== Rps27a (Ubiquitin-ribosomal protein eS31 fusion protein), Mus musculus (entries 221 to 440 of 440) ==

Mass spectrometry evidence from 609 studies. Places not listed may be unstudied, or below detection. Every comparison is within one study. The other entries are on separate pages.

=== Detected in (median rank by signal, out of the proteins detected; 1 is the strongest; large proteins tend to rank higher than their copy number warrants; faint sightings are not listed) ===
* C2C12 myotubes	#750 of 5400 (2 studies, 25 to 1500)
* hepatocellular carcinoma tumor	#350 of 1100 (1 study)
* 8-cell embryo	#700 of 3900 (2 studies, 10 to 1400)
* peritoneal macrophages	#1000 of 6800 (1 study)
* aortic arch	#530 of 1700 (1 study)
* intestinal organoids	#890 of 4400 (2 studies, 55 to 1700)
* cecal contents (microbial community with Mus musculus)	#670 of 1800 (1 study)
* 4-cell embryo	#950 of 3600 (2 studies, 12 to 1900)
* seminal vesicle	#380 of 560 (1 study)
* Hoxb8-FL cells	#850 of 2600 (1 study)
* late 1-cell embryo	#1200 of 5200 (2 studies, 1100 to 1300)
* feces	#560 of 990 (1 study)
* cardiac endothelial cells	#830 of 2100 (1 study)
* splenic red pulp macrophages	#1500 of 6400 (1 study)
* epididymal white adipose tissue	#1200 of 4100 (2 studies, 970 to 1500)
* lung fibroblasts	#1700 of 7100 (1 study)
* MII oocytes	#1600 of 5200 (3 studies, 26 to 1700)
* cardiac outflow tract	#1800 of 6200 (1 study)
* late 2-cell embryo	#1700 of 5200 (2 studies, 1400 to 1900)
* reticulocytes	#1200 of 2500 (1 study)
* flexor digitorum brevis muscle	#1000 of 1700 (1 study)
* cortical astrocytes	#1600 of 3900 (2 studies, 500 to 2700)
* Neuro-2a cells	#1900 of 5200 (2 studies, 52 to 3700)
* N9 microglia	#2200 of 6300 (1 study)
* NSC-34 cells	#2300 of 6300 (1 study)
* lung neutrophils	#1900 of 3800 (1 study)
* B16 cells	#2400 of 5600 (1 study)
* LLC cells	#2700 of 5500 (1 study)
* MH22a cells	#3500 of 6300 (1 study)
* colon epithelium (Mus musculus with Citrobacter rodentium)	#3700 of 6300 (1 study)
* B16-F10 cells	#4100 of 7400 (1 study)
* nucleus accumbens	#3500 of 5400 (1 study)

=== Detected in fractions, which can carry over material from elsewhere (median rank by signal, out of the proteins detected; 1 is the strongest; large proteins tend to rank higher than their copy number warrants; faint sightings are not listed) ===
* B16-F10 cells, protein aggregates	#2 of 1400 (1 study)
* hepatic stellate cells, cytosol	#5 of 3100 (1 study)
* frontal cortex, synaptosomes	#5 of 3000 (1 study)
* K7M2 cells, extracellular vesicles	#3 of 700 (1 study)
* small intestinal epithelial cells, cytosol	#11 of 4900 (1 study)
* mesothelial cells, cytosol	#11 of 4200 (1 study)
* pluripotent stem cells, chromatin	#16 of 5600 (1 study)
* cortical cultures, culture medium (Mus musculus with Human alphaherpesvirus 1)	#12 of 2600 (1 study)
* cytotoxic T cells, extracellular vesicles	#10 of 1500 (1 study)
* kidney, nuclear extract	#22 of 7200 (1 study)
* C2C12 cells, nucleus	#20 of 5800 (1 study)
* liver, nuclear extract	#22 of 6500 (1 study)
* cortical cultures, culture medium	#14 of 2500 (1 study)
* RAW264.7 cells, exosomes	#8 of 790 (1 study)
* inferior colliculus, synaptosome-enriched P2 fraction	#20 of 4700 (1 study)
* cultured cancer cell lines, extracellular vesicles	#11 of 1400 (1 study)
* gonadal white adipocytes, culture medium	#25 of 6900 (1 study)
* C2C12 cells, cytoplasm	#28 of 6900 (1 study)
* retina outer nuclear layer, outer nuclear layer	#20 of 3200 (1 study)
* lung, nuclear extract	#31 of 7400 (1 study)
* pancreas, extracellular matrix-enriched fraction	#13 of 1200 (1 study)
* retina, membranes	#26 of 4200 (1 study)
* cerebral cortex, cytosol	#42 of 8200 (1 study)
* hippocampus, cytosol	#42 of 7800 (1 study)
* embryonic stem cells, chromatin	#28 of 3400 (4 studies, 12 to 59)
* liver, pericentric heterochromatin	#24 of 2100 (1 study)
* early differentiated embryonic stem cells, chromatin	#34 of 4200 (1 study)
* embryonic stem cells, cytosol	#31 of 3300 (1 study)
* bone marrow neutrophils, neutrophil extracellular traps (Mus musculus with SFTS virus)	#36 of 4200 (1 study)
* mesothelial cells, membranes	#43 of 6000 (1 study)
* small intestinal epithelial cells, membranes	#46 of 6400 (1 study)
* bone marrow neutrophils, neutrophil extracellular traps	#40 of 4600 (1 study)
* GT1-7 cells, light organelle pellet	#35 of 3500 (1 study)
* bone marrow, membranes	#55 of 8500 (1 study)
* brain, pericentric heterochromatin	#35 of 2800 (1 study)
* epiblast stem cells, chromatin	#43 of 4000 (1 study)
* 4T1 cells, microvesicles	#15 of 460 (1 study)
* brain, nucleus	#43 of 3100 (1 study)
* SCLC cells, extracellular vesicles	#38 of 2300 (1 study)
* E0771 LM2 cells, plasma membrane	#46 of 3300 (1 study)
* bone marrow, cytoplasm	#68 of 7300 (1 study)
* prostate dorsolateral lobe, extracellular matrix	#31 of 1200 (1 study)
* bone marrow-derived dendritic cells, phagosomes	#44 of 2300 (1 study)
* liver, nucleus	#49 of 2800 (1 study)
* tail tendon, soluble fraction	#48 of 2600 (1 study)
* retina photoreceptor segments, photoreceptor segments	#56 of 3000 (1 study)
* T-cell blasts, exosomes	#57 of 3100 (1 study)
* tail tendon, high salt/SDS extract	#40 of 1100 (1 study)
* M1 myeloid leukemia cells, cell surface	#35 of 800 (1 study)
* hepatic stellate cells, membranes	#79 of 3900 (1 study)
* striatum, synaptosomes	#110 of 7800 (1 study)
* RAW264.7 osteoclast-like cells, extracellular vesicles	#33 of 610 (1 study)
* brown adipocytes, mitochondria	#80 of 3200 (1 study)
* liver, extracellular matrix	#77 of 2800 (1 study)
* AML12 cells, extracellular vesicles	#23 of 240 (1 study)
* cerebral cortex, synaptosomes	#120 of 6400 (2 studies, 67 to 180)
* dermal microvascular endothelial cells, extracellular vesicles	#93 of 3300 (1 study)
* skeletal muscle, soluble fraction	#92 of 3100 (1 study)
* MC3T3-E1 cells, matrix vesicles	#69 of 1600 (1 study)
* primary hepatocytes, culture medium	#95 of 2900 (1 study)
* forebrain excitatory neurons, nucleus	#83 of 2100 (1 study)
* 3T3-J2 fibroblasts, culture medium	#60 of 1100 (1 study)
* embryonic stem cells, nucleus	#140 of 4900 (2 studies, 13 to 260)
* hippocampus, synaptosomes	#140 of 4900 (4 studies, 78 to 250)
* pancreas, extracellular matrix	#29 of 200 (1 study)
* MH-S cells, extracellular vesicles	#130 of 4300 (1 study)
* T-cell blasts, T-cell immunological synaptosomes	#130 of 3300 (1 study)
* spinal cord, insoluble fraction	#150 of 3800 (1 study)
* liver, post-nuclear supernatant	#160 of 3800 (1 study)
* liver, cytoplasm	#220 of 6600 (1 study)
* iKras PDAC cells, OOPS organic phase	#140 of 2600 (1 study)
* forebrain, ribosome-enriched fraction	#57 of 400 (1 study)
* dermal fibroblasts, culture medium	#100 of 1200 (2 studies, 80 to 130)
* lens, membranes	#56 of 330 (1 study)
* 4T1 cells, extracellular vesicles	#100 of 1100 (1 study)
* macrophages, ribosomes	#120 of 1400 (1 study)
* liver, membranes	#190 of 3500 (1 study)
* brain, membranes	#210 of 3900 (3 studies, 85 to 420)
* spleen, integral membranes	#160 of 2200 (1 study)
* brain endothelial cells, culture medium	#160 of 2000 (1 study)
* pancreatic ductal adenocarcinoma cells, integrin adhesion complexes	#74 of 420 (1 study)
* hippocampus, soluble fraction	#140 of 1500 (1 study)
* brain, myelin	#120 of 1100 (2 studies, 79 to 170)
* embryonic stem cells, nuclear extract	#220 of 3200 (2 studies, 49 to 390)
* lung, integral membranes	#180 of 2200 (1 study)
* placenta, extracellular vesicles	#140 of 1200 (1 study)
* iKras PDAC cells, RNA-bound proteins (OOPS interface)	#190 of 2200 (1 study)
* intestine, integral membranes	#180 of 1900 (1 study)
* embryonic tissues, ribosomes	#99 of 570 (1 study)
* embryonic stem cells, ribosome pellet	#120 of 730 (1 study)
* dermal fibroblasts, extracellular matrix	#73 of 250 (1 study)
* cerebellum, synaptic membranes	#260 of 3000 (1 study)
* heart, membranes	#240 of 2700 (1 study)
* testis, 80S ribosomes	#180 of 1400 (1 study)
* MC38 cells, culture medium	#210 of 1800 (1 study)
* embryonic stem cells, ribosome-associated proteins	#140 of 730 (1 study)
* primary hepatocytes, insoluble fraction	#240 of 2200 (1 study)
* embryonic fibroblasts, chromatin gradient fraction 3	#160 of 990 (1 study)
* cortical neuron soma, soma	#400 of 5800 (1 study)
* urinary bladder, integral membranes	#230 of 1800 (1 study)
* blood plasma, extracellular vesicles	#220 of 1700 (2 studies, 200 to 250)
* testis, extracellular vesicles	#120 of 500 (1 study)
* embryonic fibroblasts, chromatin gradient fraction 2	#250 of 1900 (1 study)
* primary myoblasts, cytoplasm	#360 of 3800 (1 study)
* embryonic fibroblasts, chromatin gradient fraction 4	#260 of 1900 (1 study)
* GT1-7 cells, mitochondria	#360 of 3400 (1 study)
* triceps brachii muscle, soluble fraction	#180 of 720 (1 study)
* liver, mitochondria	#340 of 2500 (2 studies, 240 to 430)
* forebrain, integral membranes	#320 of 1900 (1 study)
* heart left ventricle, soluble fraction	#480 of 3800 (1 study)
* heart, decellularized extracellular matrix	#450 of 2600 (1 study)
* cortical neurons, membranes	#410 of 1900 (1 study)
* brown adipose tissue, mitochondria	#680 of 4300 (1 study)
* hippocampus, autophagic vesicles	#460 of 1800 (1 study)
* kidney, integral membranes	#490 of 1700 (1 study)
* striatum, synaptic membranes	#690 of 3000 (1 study)
* gastrocnemius muscle, soluble fraction	#850 of 4300 (1 study)
* prefrontal cortex, synaptic membranes	#820 of 3100 (1 study)

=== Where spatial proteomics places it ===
* cytosol	RAW264.7 cells
* cytoplasm	liver
* 40S ribosome	E14TG2a cells

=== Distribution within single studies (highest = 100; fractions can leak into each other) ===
* right ventricle 100, left ventricle 83, right atrium 51, left atrium 42
* spleen 100, cerebellum 88, telencephalon 69, skeletal muscle 40, down to heart 18
* blastocyst 100, morula 57, late 1-cell embryo 43, 8-cell embryo 35, down to late 2-cell embryo 23
* microglia 100, cultured microglia 72, BV-2 cells 27
* stomach 100, skeletal muscle 78, brain 65, heart 59, down to spleen 33
* fractions of neural stem cells: cytosol 100, whole 55, nucleus 14
* fractions of 4T1 cells: small extracellular vesicles 100, motile vesicles 94, blebbisomes 23, large extracellular vesicles 18, down to 2800 g pellet 14

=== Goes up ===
* conditioned medium of lethally irradiated mouse 3T3-J2 fibroblast feeder cells | low-quality vs standard-quality feeder layer, medium at 6 h | 1.9x (n=3)
* conditioned medium of lethally irradiated mouse 3T3-J2 fibroblast feeder cells | low-quality vs standard-quality feeder layer, medium at 16 h | 2.2x (n=3)
* primary B cells from mouse lymph nodes, activated in culture | rapamycin vs no rapamycin, both with anti-IgM + anti-CD40 + IL-4 | 1.6x (n=3)
* CD19+ B cells sorted from lymph nodes of adult C57BL/6 mice | LPS and IL-4 (24 h) vs naive | 2.4x (n=3)
* B cells purified from lymph nodes of adult C57BL/6 mice | anti-CD40 + IL-4 (40 h) vs naive | 2x (n=3)
* B cells purified from lymph nodes of adult C57BL/6 mice | anti-IgM (40 h) vs naive | 2.4x (n=3)
* B cells purified from lymph nodes of adult C57BL/6 mice | anti-IgM + anti-CD40 (40 h) vs naive | 2.4x (n=3)
* B cells purified from lymph nodes of adult C57BL/6 mice | anti-IgM + anti-CD40 + IL-4 (40 h) vs naive | 2.4x (n=3)
* B cells purified from lymph nodes of adult C57BL/6 mice | anti-IgM + IL-4 (40 h) vs naive | 2.3x (n=3)
* membrane fraction of bone marrow cells from INR leukemic mice cultured ex vivo | methyl beta-cyclodextrin (24 h) vs vehicle | 1.7x (n=3)
* decellularized extracellular matrix of colon from mice | DSS colitis day 10 vs healthy | 1.9x (n=5)
* EpCAM+ colonic epithelial cells sorted from distal colon of C57BL/6 mice | wild-type C. rodentium-attached cells (6 dpi) vs uninfected | 1.6x (n=3)
* EpCAM+ colonic epithelial cells sorted from distal colon of C57BL/6 mice | CRM12 C. rodentium-attached cells (6 dpi) vs uninfected | 1.4x (n=3)
* neutrophils differentiated from mouse Hoxb8 cells for 4 days vs mouse Hoxb8 cell-derived progenitors, before differentiation | day 4 neutrophils vs day 0 progenitors, control cells | 1.6x (n=3)
* intestinal epithelial cells isolated from the colon of mice | wild-type Citrobacter rodentium infection vs uninfected | 1.4x (n=2)
* whole lenses of postnatal day 30 C57BL/6J mice vs whole lenses of postnatal day 1 C57BL/6J mice | postnatal day 30 vs postnatal day 1, wild type | 1.3x (n=3)
* livers of 5-week-old HyD-LIR flox/flox mice | hepatocyte-specific HyD-LIR-Venus expression (Alb-Cre) vs HyD-LIR flox/flox control without Cre | 1.7x
* cytoplasmic fraction of livers from 3-month-old C57BL/6 mice | hepatocyte-specific Atg7 knockout vs control | 1.9x
* allograft tumors of mouse melanoma cells grown in C57BL/6 mice | Ndufs4 knockout vs non-targeting control | 1.3x (n=4)
* CD11b-positive microglia isolated from cerebrum of mice | APP NL-G-F knock-in vs wild type, 12 months old | 1.7x (n=3)
* mouse oocytes and preimplantation embryos | morula vs 8-cell embryo | 1.6x (n=3)
* oocytes isolated from mouse ovaries | postnatal day 5 vs day 2 | 1.9x (n=6)
* paw skin (dermis and epidermis) of C57BL/6J mice | 14-week-old vs 4-week-old females | 1.6x (n=4)
* RAW264.7-Dox-Cas9 mouse macrophage cells with Cas9 induced by doxycycline | Psmb7 knockout vs ROSA control knockout, both stimulated with LPS | 1.6x (n=3)
* subcutaneous white adipose tissue of adult male C57BL/6 mice | high-fat diet in low responders vs control diet | 1.6x (n=5)

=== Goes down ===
* brain of C57BL/6J mice | 4 weeks vs 1 week of age | 1.5x (n=9)
* bronchoalveolar lavage fluid of mice | LPS (48 h) vs unchallenged, wild type mice | 1.9x
* bronchoalveolar lavage fluid of mice | LPS (48 h) vs unchallenged, mannose receptor knockout mice | 2.2x
* cerebellar synaptosomes of postnatal day 14 mice | Cstb knockout vs wild type | 2.9x (n=5)
* cultured primary cortical neurons from mouse embryos (DIV7) | glutamate (240 min) vs untreated | 1.8x (n=3)
* matrix vesicles isolated from extracellular matrix of MC3T3-E1 mouse osteoblast cultures | day 21 vs day 7 of osteogenic differentiation | 1.4x (n=3)

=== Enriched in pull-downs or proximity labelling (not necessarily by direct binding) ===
* streptavidin pull-downs of V5-FZD4-BioID from mouse bEnd.3 brain endothelial cells vs streptavidin pull-downs of GFP-BioID from mouse bEnd.3 brain endothelial cells | FZD4-BioID pull-down vs GFP-BioID pull-down | 2.5x (n=2)
* Strep-Tactin pull-downs from short-term expanded primary mouse CD4+ T cells | Cblb-OST pull-down vs wild-type untagged control, 120 s stimulation | 7.5x (n=4)
* Strep-Tactin pull-downs from short-term expanded primary mouse CD4+ T cells | Cblb-OST pull-down vs wild-type untagged control, 300 s stimulation | 7.1x (n=4)
* streptavidin pull-downs from L3-L5 dorsal root ganglia of adult mice fed biotin water | Advillin-Cre TurboID vs Cre-negative control, both given biotin water | quantified only in TurboID neurons (n=8)
* streptavidin pull-downs of EdU-labelled DNA-bound proteins from murine polyomavirus-infected C57 mouse embryonic fibroblasts | EdU pulse vs DMSO control, harvested immediately | 3.1x (n=5)
* streptavidin pull-downs of EdU-labelled DNA-bound proteins from murine polyomavirus-infected C57 mouse embryonic fibroblasts | EdU pulse-chase (2 h) vs DMSO control with 2 h chase | 3.4x (n=5)
* anti-GFP pull-downs from nuclear extracts of mouse E14 embryonic stem cells | Mta2-GFP pull-down vs untagged control pull-down | 2.5x (n=3, technical repeats)
* anti-FLAG pull-downs from Eif4a2-knockout mouse embryonic stem cells | FLAG-Eif4a2 PTC pull-down vs empty FLAG vector | 2.5x (n=3)
* streptavidin pull-downs from prostate of mice | Avi-PLEKHS1 pull-down vs untagged control pull-down, Pten wild type | 2.1x (n=2)

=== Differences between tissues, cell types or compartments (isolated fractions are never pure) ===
* extracellular vesicles from mouse 4T1 breast cancer cells | MoVes vs large EVs | 4.4x higher (n=3)
* Mus musculus synaptic membranes | cerebellum vs hippocampus, males | 4.5x higher (n=4)
* Mus musculus | GFP-positive interneurons vs GFP-negative cells, both from sham mice | 1.5x higher (n=6)
* Mus musculus | kidney vs brain | 1.3x lower (n=2)
* Mus musculus nuclear extract | kidney vs liver, ZT7 | 1.7x lower (n=3)
* heart tissue of mice | left atrium vs left ventricle | 2x lower (n=3)
* Mus musculus | liver vs brain | 1.7x higher (n=2)
* mouse neural stem cells | nucleus vs whole cell input | 3.7x lower (n=4)
* mouse neural stem cells | nucleus vs cytosol | 6.9x lower (n=4)
* Mus musculus | outer nuclear layer vs photoreceptor segments, in control mice | 2.3x higher (n=6)
* heart tissue of mice | right atrium vs right ventricle | 2x lower (n=3)
* Mus musculus T-cell blasts | exosomes vs parental cell lysate | 3.7x higher (n=3)
* Mus musculus T-cell blasts | exosomes vs parental cell lysate | 3.8x higher (n=3)
* Mus musculus | telencephalon vs cerebellum | 1.3x lower (n=4)

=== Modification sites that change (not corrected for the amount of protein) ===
* K63 ubiquitylation (GlyGly on lysine) (P62983): tibialis anterior muscle of adult C57BL/6 mice electroporated with plasmid | MuRF1 overexpression vs empty vector control | 1.7x higher (n=4)
* S57 phosphorylation (P62983): mouse Ba/F3 pro-B cells expressing JAK2 | JAK2 V617F vs wild-type JAK2, both untreated | 1.5x lower (n=4)
* S57 phosphorylation (P62983): mouse Ba/F3 pro-B cells expressing JAK2 | ruxolitinib and EPO vs EPO alone, wild-type JAK2 | 2.3x lower (n=4)
* S57 phosphorylation (P62983): striatum of mice | low dose SKF vs vehicle | 3.5x lower (n=4)
* Y105 phosphotyrosine (P62983): mouse NMuMG mammary epithelial cells stably expressing the indicated construct | Fgfr2 lacking exon 18 vs full-length Fgfr2 | 6.2x lower (n=3)
* Y59 phosphotyrosine (P62983): mouse NMuMG mammary epithelial cells stably expressing the indicated construct | Fgfr2 lacking exon 18 vs full-length Fgfr2 | 5.7x lower (n=3)